Title: un-16 (40S ribosomal protein S9) in Neurospora crassa [Q7SDY7]

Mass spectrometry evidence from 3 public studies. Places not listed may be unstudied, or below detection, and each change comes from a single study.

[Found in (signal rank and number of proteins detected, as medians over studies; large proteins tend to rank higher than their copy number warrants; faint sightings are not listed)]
* cultured cells; rank 130 of 3200 (2 studies, 54 to 200)
* mycelium; rank 230 of 3600 (1 study)
* conidia; rank 430 of 3600 (1 study)